## Homo sapiens TMEM165 (Putative divalent cation/proton antiporter TMEM165) [Q9HC07] (entries 1 to 250 of 751)

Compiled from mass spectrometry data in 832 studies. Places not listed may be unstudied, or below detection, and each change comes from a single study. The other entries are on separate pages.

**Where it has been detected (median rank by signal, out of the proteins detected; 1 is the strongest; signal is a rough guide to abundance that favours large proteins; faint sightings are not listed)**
• iPSC-derived endothelial cells — #740 of 6700 (1 study)
• CuFi-5 cells — #600 of 3700 (1 study)
• cultured breast cell line — #860 of 6900 (1 study)
• bile duct — #700 of 4600 (1 study)
• liver endothelial cells — #950 of 8400 (1 study)
• hepatic stellate cells — #840 of 6400 (1 study)
• cardiac endothelial cells — #1200 of 8400 (1 study)
• blood outgrowth endothelial cells — #1200 of 8300 (1 study)
• ABC-1 cells — #740 of 3300 (1 study)
• hESC-derived organoids — #1100 of 7200 (1 study)
• RERF-LC-KJ cells — #770 of 3300 (1 study)
• trophectoderm stem cells — #750 of 3000 (1 study)
• MFM223 and MDA-MB-231 cells — #1100 of 6900 (1 study)
• PEO1 cells — #1100 of 6300 (1 study)
• SUIT-2.028 cells — #590 of 1700 (1 study)
• OV231 cells — #1200 of 7200 (1 study)
• brain endothelial cells — #1300 of 8500 (1 study)
• bone marrow stromal stem cells — #890 of 3700 (1 study)
• lung endothelial cells — #1400 of 8500 (1 study)
• kidney endothelial cells — #1400 of 8500 (1 study)
• liver sinusoidal endothelial cells — #1300 of 6800 (1 study)
• NUGC-4 cells — #740 of 2300 (1 study)
• oral squamous cell carcinoma — #1000 of 4600 (1 study)
• hTERT-BJ-5ta fibroblasts — #760 of 2300 (1 study)
• IMR-90 cells — #1400 of 7500 (1 study)
• ERα-CALUX cells — #1100 of 4700 (1 study)
• 3D bone model — #930 of 3300 (1 study)
• HGEK-16 gingival keratinocytes — #900 of 3100 (1 study)
• HEL cells — #1200 of 5500 (1 study)
• LNCaP cells — #1300 of 6000 (7 studies, 800 to 4600)
• fibroblasts — #1200 of 5700 (6 studies, 900 to 3200)
• HGEK-16 gingival keratinocytes (Homo sapiens with Aggregatibacter aphrophilus with Aggregatibacter actinomycetemcomitans) — #970 of 3300 (1 study)
• MCF7-TR cells — #600 of 1300 (1 study)
• HGEK-16 gingival keratinocytes (Homo sapiens with Aggregatibacter aphrophilus) — #980 of 3300 (1 study)
• DU145 cells — #1300 of 6000 (1 study)
• HUVEC — #1400 of 6300 (6 studies, 500 to 2500)
• cholangiocytes — #1500 of 7500 (1 study)
• MKN45 cells — #870 of 2400 (1 study)
• amniotic fluid cells — #920 of 2700 (1 study)
• HGEK-16 gingival keratinocytes (Homo sapiens with Aggregatibacter actinomycetemcomitans) — #1000 of 3300 (1 study)
• DKFZ-BT66 cells — #1400 of 5700 (1 study)
• articular chondrocytes — #1500 of 7200 (1 study)
• hCMEC/D3 cells — #1400 of 5500 (2 studies, 540 to 2200)
• aortic endothelial cells — #1400 of 6100 (2 studies, 1300 to 1600)
• tonsil — #1300 of 5000 (1 study)
• Kasumi-1 cells — #1300 of 5200 (2 studies, 870 to 1800)
• monocyte-derived macrophages — #1400 of 5700 (7 studies, 850 to 2600)
• lentoid bodies — #1800 of 8700 (1 study)
• SGBS preadipocytes — #970 of 2600 (1 study)
• endothelial colony forming cells — #1800 of 8300 (1 study)
• 451Lu cells — #1200 of 4000 (1 study)
• NCI-H292 cells — #1500 of 6000 (1 study)
• placenta barrier model — #1700 of 7000 (1 study)
• EBC-1 cells — #1400 of 5000 (2 studies, 1200 to 1600)
• pancreatic tumor epithelium — #1100 of 3200 (1 study)
• urothelial tumor cells — #1200 of 3700 (1 study)
• SCC-25 cells — #1100 of 3300 (1 study)
• HUVEC-CS cells — #1500 of 5900 (1 study)
• gastric cancer cell lines — #1700 of 7500 (1 study)
• cytotrophoblast progenitor cells — #1100 of 2900 (1 study)
• MCF10A cells — #1600 of 6000 (8 studies, middle half 1500 to 2700)
• HFF-1 cells — #1500 of 5400 (3 studies, 1500 to 1800)
• intracellular in epithelial cells (Pseudomonas aeruginosa with Homo sapiens) — #1400 of 4200 (1 study)
• HFF-1 cells (Homo sapiens with Human betaherpesvirus 5) — #1500 of 5100 (1 study)
• HPAC cells — #1400 of 4300 (2 studies, 1200 to 1500)
• urinary bladder — #1400 of 4600 (1 study)
• U251 cells — #1600 of 5400 (3 studies, 1300 to 1600)
• microglia — #1800 of 7200 (1 study)
• TT cells — #1900 of 8100 (1 study)
• CD8+ T cells — #1200 of 2900 (1 study)
• prostate tumor xenograft — #840 of 1500 (1 study)
• iPSC-derived midbrain progenitor cells — #1800 of 6700 (1 study)
• glioblastoma cells — #1900 of 7200 (3 studies, 1200 to 3200)
• skin organoid epidermis — #1900 of 7100 (1 study)
• H441 cells — #1900 of 7600 (3 studies, 1100 to 2000)
• Calu-3 cells — #1900 of 7400 (2 studies, 1100 to 2700)
• iPSC-derived cardiomyocytes — #1600 of 4900 (4 studies, 1100 to 2400)
• pancreatic ductal adenocarcinoma cells — #850 of 1400 (1 study)
• urothelial tumoroids — #1400 of 3800 (1 study)
• liver metastasis — #1900 of 7000 (1 study)
• U-87 MG cells — #1600 of 4900 (2 studies, 1100 to 2000)
• HFE145 cells — #1100 of 2400 (1 study)
• skin fibroblasts — #1500 of 4100 (7 studies, 1100 to 1900)
• LX-2 cells — #2000 of 7300 (2 studies, 1000 to 2900)
• meibomian gland carcinoma cells — #1400 of 3800 (1 study)
• esophagus — #1400 of 3800 (2 studies, 810 to 2000)
• OV81.2 cells — #2000 of 7200 (1 study)
• HMy2.C1R cells — #2000 of 7700 (1 study)
• HBEC3-KT cells — #1600 of 4600 (1 study)
• 786-O cells — #1100 of 2200 (1 study)
• 1411H cells — #1100 of 2100 (1 study)
• bronchial epithelial cells — #1600 of 4600 (2 studies, 790 to 2400)
• N/TERT-1 keratinocytes — #1900 of 6900 (1 study)
• HLE-B3 cells — #1600 of 4600 (1 study)
• K029A cells — #1900 of 6300 (1 study)
• olfactory neuroepithelial cells — #1300 of 2900 (1 study)
• MDA-MB-435 cells — #1100 of 2000 (1 study)
• H226 cells — #1300 of 3100 (1 study)
• CD8+ CAR-T cells — #1900 of 6400 (1 study)
• iPSC-derived cardiomyocyte differentiation culture — #1600 of 4400 (1 study)
• HT-29 cells — #2100 of 7500 (5 studies, 1300 to 3500)
• SK-MEL-2 cells — #2000 of 6600 (1 study)
• A1847 cells — #1600 of 4400 (1 study)
• RPTEC/TERT1 cells — #1400 of 3300 (2 studies)
• Huh7 cells (Homo sapiens with Severe acute respiratory syndrome coronavirus 2) — #2200 of 7600 (1 study)
• HCC1937 cells — #1600 of 4100 (1 study)
• adrenal gland — #1900 of 5600 (2 studies, 1600 to 2200)
• CHLA-266 cells — #1300 of 2700 (1 study)
• kidney tubular epithelial cells — #2400 of 9200 (1 study)
• valve interstitial cells — #2200 of 7600 (1 study)
• cultured cancer cells — #2300 of 8300 (1 study)
• lung — #2100 of 6700 (4 studies, 880 to 3500)
• HepAD38 cells — #1700 of 4400 (1 study)
• A-498 cells — #1900 of 5300 (2 studies, 1600 to 2200)
• glioblastoma stem cells — #1400 of 2900 (2 studies, 1000 to 1800)
• LS1034 cells — #2300 of 7900 (1 study)
• THP-1 cells (Homo sapiens with Mycobacterium marinum) — #1400 of 3100 (1 study)
• BEAS-2B cells — #1900 of 5200 (2 studies, 1500 to 2300)
• myospheres — #1300 of 2500 (1 study)
• naive pluripotent stem cells — #1700 of 4300 (1 study)
• SK-BR-3 cells — #2000 of 5600 (3 studies, 780 to 3000)
• HBLAK cells — #1300 of 2400 (1 study)
• BT12 cells — #1300 of 2400 (1 study)
• RCC4 cells — #2100 of 6300 (1 study)
• myotubes — #1600 of 3700 (2 studies, 800 to 2400)
• A375R cells — #2000 of 5600 (1 study)
• lung tumor — #1800 of 4700 (5 studies, 820 to 3100)
• CaOV3 cells — #1900 of 5000 (1 study)
• hTERT RPE-1 cells — #2300 of 7100 (3 studies, 1400 to 2500)
• BT-20 cells — #2100 of 6000 (2 studies, 900 to 3300)
• adipose-derived stem cells — #1500 of 3100 (1 study)
• KBM-7 cells — #2400 of 7500 (1 study)
• HFE cells — #1100 of 1700 (1 study)
• DAOY cells — #2100 of 5900 (2 studies, 2100 to 2200)
• 1BR3-hTERT cells — #2400 of 7400 (1 study)
• iPSC-derived astrocytes — #2300 of 6800 (4 studies, 1400 to 3700)
• tumor pericytes — #2100 of 5600 (1 study)
• cardiac fibroblasts — #1600 of 3200 (2 studies, 1100 to 2000)
• Ishikawa cells — #2000 of 5400 (2 studies, 2000 to 2100)
• 1321N1 cells — #2900 of 11000 (1 study)
• HepG2 cells — #2400 of 7200 (15 studies, middle half 2100 to 3200)
• proximal tubular epithelial cells — #2200 of 6400 (1 study)
• prostate cancer organoids — #2400 of 7100 (1 study)
• LS174T cells — #2200 of 6000 (1 study)
• PC-3 and PC-3M cells — #1400 of 2600 (1 study)
• MDA-MB-231 cells — #2000 of 4900 (28 studies, middle half 1500 to 2200)
• NUGC cells — #1300 of 2200 (1 study)
• OMM2.3 cells — #1600 of 3300 (1 study)
• pancreatic tumor — #2000 of 5100 (4 studies, 1800 to 3400)
• LN-229 cells — #1500 of 2900 (1 study)
• Caki-1 cells — #1700 of 3400 (1 study)
• breast cell lines — #1400 of 2300 (1 study)
• occipital artery — #1900 of 4200 (1 study)
• lung microvascular endothelial cells — #1900 of 4600 (1 study)
• aortic smooth muscle cells — #2100 of 5300 (1 study)
• T47D cells — #2000 of 4700 (6 studies, 1400 to 3400)
• macrophages — #1800 of 3900 (1 study)
• low-grade serous ovarian cancer cells — #1700 of 3400 (1 study)
• MUTZ-3 cells — #1900 of 4200 (1 study)
• MRC-5 cells — #2200 of 5900 (1 study)
• bone marrow mesenchymal progenitor cells — #1700 of 3500 (1 study)
• NCI-H1650 cells — #1700 of 3300 (1 study)
• BT40 cells — #2000 of 4600 (1 study)
• PC-3 cells — #2400 of 6600 (8 studies, middle half 1400 to 3200)
• T-REx-293 cells — #2400 of 7100 (2 studies, 2400 to 2500)
• OVCAR-3 cells — #2700 of 8700 (2 studies, 1600 to 3800)
• SU.86.86 cells — #2600 of 7900 (1 study)
• thoracic aorta — #2400 of 6800 (1 study)
• HFF cells infected with parasites (Toxoplasma gondii with Homo sapiens) — #1900 of 4000 (1 study)
• MRC-5 cells (Homo sapiens with Simian adenovirus Y25 with Severe acute respiratory syndrome coronavirus 2) — #2300 of 5900 (1 study)
• CD4+ CAR-T cells — #2100 of 5100 (1 study)
• metastatic pancreatic ductal adenocarcinoma tumor — #2500 of 7000 (1 study)
• NCI-H838 cells — #1600 of 3100 (1 study)
• EA.hy926 cells — #2600 of 7900 (2 studies, 2500 to 2800)
• bronchial epithelial cells (Homo sapiens with Severe acute respiratory syndrome-related coronavirus) — #2200 of 5400 (1 study)
• KM12SM cells — #2400 of 6700 (1 study)
• patient-derived tumoroids — #2400 of 6600 (1 study)
• coronary artery smooth muscle cells — #1800 of 3600 (2 studies, 1700 to 1900)
• mesenchymal stem cells — #2100 of 4800 (4 studies, 1100 to 3000)
• HT-1080 cells — #2400 of 6600 (4 studies, 1800 to 4300)
• RPE-1 cells — #2000 of 4600 (1 study)
• DKFZ-BT40 cells — #2200 of 5600 (1 study)
• skeletal muscle myotubes — #1700 of 3400 (2 studies, 1700 to 1800)
• fibroblasts (Homo sapiens with Human betaherpesvirus 5) — #2500 of 6900 (1 study)
• C-28/I2 cells — #1800 of 3800 (1 study)
• AC16 cells — #2400 of 6500 (2 studies, 1800 to 3000)
• SNU-387 cells — #2400 of 6300 (2 studies, 2100 to 2700)
• N/TERT keratinocytes — #2100 of 4700 (1 study)
• WM239A cells — #2500 of 7200 (1 study)
• astrocytes — #2100 of 4800 (2 studies, 1300 to 2900)
• jejunal enteroids — #2500 of 6700 (1 study)
• 293T cells — #2600 of 7600 (1 study)
• podocytes — #1600 of 2700 (2 studies, 1400 to 1700)
• bronchial epithelial cells (Homo sapiens with Severe acute respiratory syndrome coronavirus 2) — #2200 of 5400 (1 study)
• HMC3 cells — #2700 of 8100 (2 studies, 2000 to 3400)
• pericytes — #2400 of 6500 (1 study)
• HL-60 cells — #2300 of 5500 (4 studies, 1100 to 3300)
• H1944 cells — #1600 of 2700 (1 study)
• 293T cells (Homo sapiens with Severe acute respiratory syndrome coronavirus 2) — #2700 of 7600 (1 study)
• A431 cells — #2400 of 6200 (4 studies, 1300 to 3900)
• granulosa cells — #1900 of 4000 (4 studies, 1600 to 2500)
• KM12C cells — #2500 of 6800 (1 study)
• Huh7 cells — #2700 of 7300 (10 studies, middle half 1900 to 3300)
• CFPAC-1 cells — #1500 of 2300 (1 study)
• pluripotent stem cells — #2400 of 5600 (1 study)
• D283 Med cells — #3100 of 9600 (1 study)
• WPMY-1 cells — #1700 of 3100 (1 study)
• pericytes (Homo sapiens with Severe acute respiratory syndrome coronavirus 2) — #2500 of 6500 (1 study)
• pericytes (Homo sapiens with Human immunodeficiency virus 1 with Severe acute respiratory syndrome coronavirus 2) — #2500 of 6500 (1 study)
• hepatic progenitor cells — #1800 of 3400 (1 study)
• liver — #2300 of 5100 (4 studies, 1000 to 3900)
• UMRC-2 cells — #1600 of 2400 (1 study)
• Ramos cells — #2600 of 6600 (3 studies, 1100 to 3500)
• SK-N-BE(2) cells — #2600 of 6600 (2 studies, 1700 to 3400)
• SK-MEL-28 cells — #2700 of 7000 (2 studies, 1500 to 3900)
• QH cells — #1900 of 3500 (1 study)
• WI-38 cells — #1600 of 2500 (1 study)
• OPM-2 cells — #2900 of 8100 (1 study)
• ARPE-19 cells — #2600 of 6600 (2 studies)
• dermal lymphatic endothelial cells — #2200 of 4600 (1 study)
• colorectal tumor — #3200 of 10000 (1 study)
• hepatocyte-like cells — #1900 of 3300 (1 study)
• lung adenocarcinoma cells — #2800 of 7100 (2 studies, 2200 to 3300)
• TEX cells — #2700 of 6800 (1 study)
• brown adipocytes — #1800 of 3100 (1 study)
• brain microvascular endothelial cells — #2400 of 5100 (4 studies, 1700 to 2700)
• esophageal epithelium — #1700 of 2500 (1 study)
• SW620 cells — #2700 of 6500 (5 studies, 1700 to 4400)
• keratinocytes — #2100 of 4100 (6 studies, 960 to 2700)
• neuroblastoma cells — #1700 of 2700 (2 studies, 890 to 2600)
• THP-1 cells — #2300 of 4800 (13 studies, middle half 1500 to 3400)
• U2OS cells — #2700 of 6600 (11 studies, middle half 2100 to 2800)
• temporal artery — #2200 of 4200 (1 study)
• ACHN cells — #2000 of 3400 (1 study)
• Caki-2 cells — #1900 of 3300 (1 study)
• GAMG cells — #2900 of 7400 (1 study)
• A375 cells — #2600 of 6000 (11 studies, middle half 2300 to 3200)
• 22Rv1 cells — #2500 of 5500 (2 studies, 1700 to 3300)
• induced pluripotent stem cells — #3000 of 7800 (11 studies, middle half 2400 to 3600)
• RKO cells — #2500 of 5200 (5 studies, 1600 to 3900)
• peripheral blood AML blasts — #2500 of 5500 (1 study)
• pancreatic cancer cells — #2600 of 5900 (2 studies, 1600 to 3600)
• myoblasts (Homo sapiens with Zika virus) — #2000 of 3300 (1 study)
• monocytes — #1800 of 2800 (1 study)
• prostate cancer cells — #3100 of 8400 (2 studies, 2900 to 3400)
• enteroids — #2700 of 6300 (1 study)
• LM3 cells — #2500 of 5300 (1 study)
• KGN cells — #2200 of 4100 (3 studies, 2000 to 2500)
• HEK293 cells — #2800 of 6600 (34 studies, middle half 2200 to 3300)
• SCC61 cells — #2000 of 3300 (1 study)